BT_2472 (Histone H1) in Bacteroides thetaiotaomicron

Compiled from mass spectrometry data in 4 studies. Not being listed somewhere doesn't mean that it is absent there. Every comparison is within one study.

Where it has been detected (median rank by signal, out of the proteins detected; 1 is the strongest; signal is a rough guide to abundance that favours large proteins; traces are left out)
- cultured cells: rank 530 of 1900 (3 studies, 26 to 950)

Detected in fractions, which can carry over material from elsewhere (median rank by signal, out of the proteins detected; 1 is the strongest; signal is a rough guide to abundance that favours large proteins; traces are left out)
- cultured cells, membranes: rank 830 of 3200 (1 study)

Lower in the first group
- rokA deletion in ppGpp0 background vs ppGpp0 alone, in whole cells of Bacteroides thetaiotaomicron VPI-5482: 2.4× (n=6)